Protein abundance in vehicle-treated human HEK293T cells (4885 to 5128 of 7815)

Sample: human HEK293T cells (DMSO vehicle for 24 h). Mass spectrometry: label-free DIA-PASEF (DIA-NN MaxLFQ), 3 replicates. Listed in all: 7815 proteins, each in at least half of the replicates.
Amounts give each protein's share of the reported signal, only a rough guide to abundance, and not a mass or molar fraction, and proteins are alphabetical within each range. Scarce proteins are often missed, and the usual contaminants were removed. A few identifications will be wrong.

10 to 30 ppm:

| Gene | Accession | Protein name |
| --- | --- | --- |
| ABR | Q12979 | Active breakpoint cluster region-related protein |
| ACD | Q96AP0 | Adrenocortical dysplasia protein homolog |
| ACTMAP | Q5BKX5 | Actin maturation protease |
| ADAM17 | P78536 | Disintegrin and metalloproteinase domain-containing protein 17 |
| AFG1L | Q8WV93 | AFG1-like ATPase |
| AGPAT3 | Q9NRZ7 | 1-acyl-sn-glycerol-3-phosphate acyltransferase gamma |
| AGRN | O00468 | Agrin |
| AKAP13 | Q12802 | A-kinase anchor protein 13 |
| ALAS1 | P13196 | 5-aminolevulinate synthase, non-specific, mitochondrial |
| ALKBH7 | Q9BT30 | Alpha-ketoglutarate-dependent dioxygenase alkB homolog 7, mitochondrial |
| AMBRA1 | Q9C0C7 | Activating molecule in BECN1-regulated autophagy protein 1 |
| AMMECR1 | Q9Y4X0 | Nuclear protein AMMECR1 |
| AMPH | P49418 | Amphiphysin |
| ANAPC10 | Q9UM13 | Anaphase-promoting complex subunit 10 |
| AP1S3 | Q96PC3 | AP-1 complex subunit sigma-3 |
| ARHGAP10 | A1A4S6 | Rho GTPase-activating protein 10 |
| ARHGEF10 | O15013 | Rho guanine nucleotide exchange factor 10 |
| ARHGEF16 | Q5VV41 | Rho guanine nucleotide exchange factor 16 |
| ARHGEF26 | Q96DR7 | Rho guanine nucleotide exchange factor 26 |
| ARL10 | Q8N8L6 | ADP-ribosylation factor-like protein 10 |
| ARMC10 | Q8N2F6 | Armadillo repeat-containing protein 10 |
| ASRGL1 | Q7L266 | Isoaspartyl peptidase/L-asparaginase |
| ATG4B | Q9Y4P1 | Cysteine protease ATG4B |
| ATP7B | P35670 | Copper-transporting ATPase 2 |
| ATRIP | Q8WXE1 | ATR-interacting protein |
| B4GALT7 | Q9UBV7 | Beta-1,4-galactosyltransferase 7 |
| BACC1 | Q8IXM2 | BPTF-associated chromatin complex component 1 |
| BCAR1 | P56945 | Breast cancer anti-estrogen resistance protein 1 |
| BCDIN3D | Q7Z5W3 | RNA 5'-monophosphate methyltransferase |
| BRIP1 | Q9BX63 | Fanconi anemia group J protein |
| BRMS1L | Q5PSV4 | Breast cancer metastasis-suppressor 1-like protein |
| BSDC1 | Q9NW68 | BSD domain-containing protein 1 |
| BTD | P43251 | Biotinidase |
| BTN2A1 | Q7KYR7 | Butyrophilin subfamily 2 member A1 |
| BTRC | Q9Y297 | F-box/WD repeat-containing protein 1A |
| C2CD5 | Q86YS7 | C2 domain-containing protein 5 |
| C4A | P0C0L4 | Complement C4-A |
| CALCOCO2 | Q13137 | Calcium-binding and coiled-coil domain-containing protein 2 |
| CCDC85C | A6NKD9 | Coiled-coil domain-containing protein 85C |
| CCDC97 | Q96F63 | Coiled-coil domain-containing protein 97 |
| CCNA2 | P20248 | Cyclin-A2 |
| CCNB1 | P14635 | G2/mitotic-specific cyclin-B1 |
| CDC20 | Q12834 | Cell division cycle protein 20 homolog |
| CDC25C | P30307 | M-phase inducer phosphatase 3 |
| CDC7 | O00311 | Cell division cycle 7-related protein kinase |
| CEP192 | Q8TEP8 | Centrosomal protein of 192 kDa |
| CEP350 | Q5VT06 | Centrosome-associated protein 350 |
| CEP85 | Q6P2H3 | Centrosomal protein of 85 kDa |
| CERS1 | P27544 | Ceramide synthase 1 |
| CFAP36 | Q96G28 | Cilia- and flagella-associated protein 36 |
| CGN | Q9P2M7 | Cingulin |
| CHKB | Q9Y259 | Choline/ethanolamine kinase |
| CHST14 | Q8NCH0 | Carbohydrate sulfotransferase 14 |
| CIAO2A | Q9H5X1 | Cytosolic iron-sulfur assembly component 2A |
| CLCN3 | P51790 | H(+)/Cl(-) exchange transporter 3 |
| CLCN5 | P51795 | H(+)/Cl(-) exchange transporter 5 |
| COG8 | Q96MW5 | Conserved oligomeric Golgi complex subunit 8 |
| COMMD10 | Q9Y6G5 | COMM domain-containing protein 10 |
| CRTC2 | Q53ET0 | CREB-regulated transcription coactivator 2 |
| CRYBG3 | Q68DQ2 | Very large A-kinase anchor protein |
| CXXC1 | Q9P0U4 | CXXC-type zinc finger protein 1 |
| CYB5R4 | Q7L1T6 | Cytochrome b5 reductase 4 |
| DCAF6 | Q58WW2 | DDB1- and CUL4-associated factor 6 |
| DDAH2 | O95865 | Putative hydrolase DDAH2 |
| DDB2 | Q92466 | DNA damage-binding protein 2 |
| DDX11 | Q96FC9 | ATP-dependent DNA helicase DDX11 |
| DDX12P | Q92771 | Putative ATP-dependent DNA helicase DDX12 |
| DENND4A | Q7Z401 | C-myc promoter-binding protein |
| DGKA | P23743 | Diacylglycerol kinase alpha |
| DHRS13 | Q6UX07 | Dehydrogenase/reductase SDR family member 13 |
| DIPK2A | Q8NDZ4 | Divergent protein kinase domain 2A |
| DMD | P11532 | Dystrophin |
| DMXL2 | Q8TDJ6 | DmX-like protein 2 |
| DNTTIP1 | Q9H147 | Deoxynucleotidyltransferase terminal-interacting protein 1 |
| DSN1 | Q9H410 | Kinetochore-associated protein DSN1 homolog |
| DYNC2LI1 | Q8TCX1 | Cytoplasmic dynein 2 light intermediate chain 1 |
| EDRF1 | Q3B7T1 | Erythroid differentiation-related factor 1 |
| EHBP1 | Q8NDI1 | EH domain-binding protein 1 |
| ELL | P55199 | RNA polymerase II elongation factor ELL |
| ENO2 | P09104 | Gamma-enolase |
| ERGIC3 | Q9Y282 | Endoplasmic reticulum-Golgi intermediate compartment protein 3 |
| FADD | Q13158 | FAS-associated death domain protein |
| FAM98C | Q17RN3 | Protein FAM98C |
| FBXO28 | Q9NVF7 | F-box only protein 28 |
| FCF1 | Q9Y324 | rRNA-processing protein FCF1 homolog |
| FGFR3 | P22607 | Fibroblast growth factor receptor 3 |
| FIG4 | Q92562 | Polyphosphoinositide phosphatase |
| FIGNL1 | Q6PIW4 | Fidgetin-like protein 1 |
| FKBP14 | Q9NWM8 | Peptidyl-prolyl cis-trans isomerase FKBP14 |
| FRMD8 | Q9BZ67 | FERM domain-containing protein 8 |
| FYCO1 | Q9BQS8 | FYVE and coiled-coil domain-containing protein 1 |
| GALNT11 | Q8NCW6 | Polypeptide N-acetylgalactosaminyltransferase 11 |
| GAN | Q9H2C0 | Gigaxonin |
| GCC1 | Q96CN9 | GRIP and coiled-coil domain-containing protein 1 |
| GDPGP1 | Q6ZNW5 | GDP-D-glucose phosphorylase 1 |
| GEN1 | Q17RS7 | Flap endonuclease GEN homolog 1 |
| GLB1L2 | Q8IW92 | Beta-galactosidase-1-like protein 2 |
| GLMP | Q8WWB7 | Glycosylated lysosomal membrane protein |
| GRAMD1A | Q96CP6 | Protein Aster-A |
| GSDME | O60443 | Gasdermin-E |
| GULP1 | Q9UBP9 | PTB domain-containing engulfment adapter protein 1 |
| HDAC4 | P56524 | Histone deacetylase 4 |
| HEATR5B | Q9P2D3 | HEAT repeat-containing protein 5B |
| HEATR6 | Q6AI08 | HEAT repeat-containing protein 6 |
| HECTD4 | Q9Y4D8 | Probable E3 ubiquitin-protein ligase HECTD4 |
| HERPUD1 | Q15011 | Homocysteine-responsive endoplasmic reticulum-resident ubiquitin-like domain member 1 protein |
| HINT2 | Q9BX68 | Adenosine 5'-monophosphoramidase HINT2 |
| HOMEZ | Q8IX15 | Homeobox and leucine zipper protein Homez |
| HOOK3 | Q86VS8 | Protein Hook homolog 3 |
| HPS3 | Q969F9 | BLOC-2 complex member HPS3 |
| IBTK | Q9P2D0 | Inhibitor of Bruton tyrosine kinase |
| ICE2 | Q659A1 | Little elongation complex subunit 2 |
| IFT74 | Q96LB3 | Intraflagellar transport protein 74 homolog |
| IMMP1L | Q96LU5 | Mitochondrial inner membrane protease subunit 1 |
| INA | Q16352 | Alpha-internexin |
| IPO13 | O94829 | Importin-13 |
| ITFG1 | Q8TB96 | T-cell immunomodulatory protein |
| JMJD4 | Q9H9V9 | 2-oxoglutarate and iron-dependent oxygenase JMJD4 |
| KAT5 | Q92993 | Histone acetyltransferase KAT5 |
| KAT8 | Q9H7Z6 | Histone acetyltransferase KAT8 |
| KATNB1 | Q9BVA0 | Katanin p80 WD40 repeat-containing subunit B1 |
| KIF1B | O60333 | Kinesin-like protein KIF1B |
| KIF21A | Q7Z4S6 | Kinesin-like protein KIF21A |
| KLHL11 | Q9NVR0 | Kelch-like protein 11 |
| KLHL18 | O94889 | Kelch-like protein 18 |
| KLHL26 | Q53HC5 | Kelch-like protein 26 |
| KLHL36 | Q8N4N3 | Kelch-like protein 36 |
| KMT2B | Q9UMN6 | Histone-lysine N-methyltransferase 2B |
| KNOP1 | Q1ED39 | Lysine-rich nucleolar protein 1 |
| LGALS3BP | Q08380 | Galectin-3-binding protein |
| LGMN | Q99538 | Legumain |
| LIN9 | Q5TKA1 | Protein lin-9 homolog |
| LMCD1 | Q9NZU5 | LIM and cysteine-rich domains protein 1 |
| LRIF1 | Q5T3J3 | Ligand-dependent nuclear receptor-interacting factor 1 |
| LRP1 | Q07954 | Prolow-density lipoprotein receptor-related protein 1 |
| MAPDA | Q6DHV7 | N6-Methyl-AMP deaminase |
| MDP1 | Q86V88 | Magnesium-dependent phosphatase 1 |
| MED15 | Q96RN5 | Mediator of RNA polymerase II transcription subunit 15 |
| MGAT1 | P26572 | Alpha-1,3-mannosyl-glycoprotein 2-beta-N-acetylglucosaminyltransferase |
| MIB1 | Q86YT6 | E3 ubiquitin-protein ligase MIB1 |
| MICAL3 | Q7RTP6 | [F-actin]-monooxygenase MICAL3 |
| MICOS13 | Q5XKP0 | MICOS complex subunit MIC13 |
| MICU1 | Q9BPX6 | Calcium uptake protein 1, mitochondrial |
| MIDEAS | Q6PJG2 | Mitotic deacetylase-associated SANT domain protein |
| MNX1 | P50219 | Motor neuron and pancreas homeobox protein 1 |
| MOCS3 | O95396 | Adenylyltransferase and sulfurtransferase MOCS3 |
| MRM1 | Q6IN84 | rRNA methyltransferase 1, mitochondrial |
| MRTFA | Q969V6 | Myocardin-related transcription factor A |
| MTMR12 | Q9C0I1 | Myotubularin-related protein 12 |
| NABP1 | Q96AH0 | SOSS complex subunit B2 |
| NCS1 | P62166 | Neuronal calcium sensor 1 |
| NDUFB1 | O75438 | NADH dehydrogenase [ubiquinone] 1 beta subcomplex subunit 1 |
| NEK1 | Q96PY6 | Serine/threonine-protein kinase Nek1 |
| NEMP1 | O14524 | Nuclear envelope integral membrane protein 1 |
| NEU1 | Q99519 | Sialidase-1 |
| NID2 | Q14112 | Nidogen-2 |
| NPRL3 | Q12980 | GATOR1 complex protein NPRL3 |
| PCGF6 | Q9BYE7 | Polycomb group RING finger protein 6 |
| PHF21A | Q96BD5 | PHD finger protein 21A |
| PHKA2 | P46019 | Phosphorylase b kinase regulatory subunit alpha, liver isoform |
| PIAS1 | O75925 | E3 SUMO-protein ligase PIAS1 |
| PIK3CB | P42338 | Phosphatidylinositol 4,5-bisphosphate 3-kinase catalytic subunit beta isoform |
| PLPP3 | O14495 | Phospholipid phosphatase 3 |
| POGLUT1 | Q8NBL1 | Protein O-glucosyltransferase 1 |
| POM121 | Q96HA1 | Nuclear envelope pore membrane protein POM 121 |
| PPM1H | Q9ULR3 | Protein phosphatase 1H |
| PPP1R13L | Q8WUF5 | RelA-associated inhibitor |
| PPT1 | P50897 | Palmitoyl-protein thioesterase 1 |
| PRKAB2 | O43741 | 5'-AMP-activated protein kinase subunit beta-2 |
| PRMT6 | Q96LA8 | Protein arginine N-methyltransferase 6 |
| PRXL2B | Q8TBF2 | Prostamide/prostaglandin F synthase |
| PYROXD1 | Q8WU10 | Pyridine nucleotide-disulfide oxidoreductase domain-containing protein 1 |
| RAPGEF6 | Q8TEU7 | Rap guanine nucleotide exchange factor 6 |
| RCN2 | Q14257 | Reticulocalbin-2 |
| RIC1 | Q4ADV7 | Guanine nucleotide exchange factor subunit RIC1 |
| RIMOC1 | A6NDU8 | RAB7A-interacting MON1-CCZ1 complex subunit 1 |
| RNF220 | Q5VTB9 | E3 ubiquitin-protein ligase RNF220 |
| RPP14 | O95059 | Ribonuclease P protein subunit p14 |
| RPS15 | P62841 | Small ribosomal subunit protein uS19 |
| RRAS | P10301 | Ras-related protein R-Ras |
| RSAD1 | Q9HA92 | Radical S-adenosyl methionine domain-containing protein 1, mitochondrial |
| RTKN | Q9BST9 | Rhotekin |
| RUSF1 | Q96GQ5 | RUS family member 1 |
| SCRN2 | Q96FV2 | Secernin-2 |
| SECISBP2L | Q93073 | Selenocysteine insertion sequence-binding protein 2-like |
| SERPINB9 | P50453 | Serpin B9 |
| SETMAR | Q53H47 | Histone-lysine N-methyltransferase SETMAR |
| SH3KBP1 | Q96B97 | SH3 domain-containing kinase-binding protein 1 |
| SLC12A4 | Q9UP95 | Solute carrier family 12 member 4 |
| SLC25A25 | Q6KCM7 | Mitochondrial adenyl nucleotide antiporter SLC25A25 |
| SLC25A26 | Q70HW3 | Mitochondrial S-adenosylmethionine carrier protein |
| SLC25A40 | Q8TBP6 | Mitochondrial glutathione transporter SLC25A40 |
| SLC44A2 | Q8IWA5 | Choline transporter-like protein 2 |
| SMARCD3 | Q6STE5 | SWI/SNF-related matrix-associated actin-dependent regulator of chromatin subfamily D member 3 |
| SMG5 | Q9UPR3 | Nonsense-mediated mRNA decay factor SMG5 |
| SMIM20 | Q8N5G0 | Small integral membrane protein 20 |
| SMUG1 | Q53HV7 | Single-strand selective monofunctional uracil DNA glycosylase |
| SNCB | Q16143 | Beta-synuclein |
| SNUPN | O95149 | Snurportin-1 |
| SNX3 | O60493 | Sorting nexin-3 |
| SNX8 | Q9Y5X2 | Sorting nexin-8 |
| SPATS2 | Q86XZ4 | Spermatogenesis-associated serine-rich protein 2 |
| SPON1 | Q9HCB6 | Spondin-1 |
| SSX2IP | Q9Y2D8 | Afadin- and alpha-actinin-binding protein |
| STX17 | P56962 | Syntaxin-17 |
| SUDS3 | Q9H7L9 | Sin3 histone deacetylase corepressor complex component SDS3 |
| SURF2 | Q15527 | Surfeit locus protein 2 |
| SUSD5 | O60279 | Sushi domain-containing protein 5 |
| SYNRG | Q9UMZ2 | Synergin gamma |
| TAF1C | Q15572 | TATA box-binding protein-associated factor RNA polymerase I subunit C |
| TANGO6 | Q9C0B7 | Transport and Golgi organization protein 6 homolog |
| TBC1D7 | Q9P0N9 | TBC1 domain family member 7 |
| TFAP2A | P05549 | Transcription factor AP-2-alpha |
| TIMM13 | Q9Y5L4 | Mitochondrial import inner membrane translocase subunit Tim13 |
| TLCD1 | Q96CP7 | TLC domain-containing protein 1 |
| TLE5 | Q08117 | TLE family member 5 |
| TMEM147 | Q9BVK8 | BOS complex subunit TMEM147 |
| TMEM186 | Q96B77 | Transmembrane protein 186 |
| TMEM256 | Q8N2U0 | Transmembrane protein 256 |
| TMEM259 | Q4ZIN3 | Membralin |
| TRMT2B | Q96GJ1 | tRNA (uracil-5-)-methyltransferase homolog B |
| TTC21B | Q7Z4L5 | Tetratricopeptide repeat protein 21B |
| TTC33 | Q6PID6 | Tetratricopeptide repeat protein 33 |
| TUBGCP5 | Q96RT8 | Gamma-tubulin complex component 5 |
| TUT1 | Q9H6E5 | Speckle targeted PIP5K1A-regulated poly(A) polymerase |
| TXNDC16 | Q9P2K2 | Thioredoxin domain-containing protein 16 |
| UACA | Q9BZF9 | Uveal autoantigen with coiled-coil domains and ankyrin repeats |
| UBE2J1 | Q9Y385 | Ubiquitin-conjugating enzyme E2 J1 |
| UBR1 | Q8IWV7 | E3 ubiquitin-protein ligase UBR1 |
| UBXN6 | Q9BZV1 | UBX domain-containing protein 6 |
| ULBP2 | Q9BZM5 | UL16-binding protein 2 |
| UPRT | Q96BW1 | Uracil phosphoribosyltransferase homolog |
| USP32 | Q8NFA0 | Ubiquitin carboxyl-terminal hydrolase 32 |
| VANGL1 | Q8TAA9 | Vang-like protein 1 |
| VPS54 | Q9P1Q0 | Vacuolar protein sorting-associated protein 54 |
| WDR20 | Q8TBZ3 | WD repeat-containing protein 20 |
| WDR7 | Q9Y4E6 | WD repeat-containing protein 7 |
| WDR81 | Q562E7 | WD repeat-containing protein 81 |
| WHR1 | P49842 | Winged helix repair factor 1 |
| WNK3 | Q9BYP7 | Serine/threonine-protein kinase WNK3 |
| ZFYVE16 | Q7Z3T8 | Zinc finger FYVE domain-containing protein 16 |
| ZGPAT | Q8N5A5 | Zinc finger CCCH-type with G patch domain-containing protein |
| ZKSCAN8 | Q15776 | Zinc finger protein with KRAB and SCAN domains 8 |
| ZNF689 | Q96CS4 | Zinc finger protein 689 |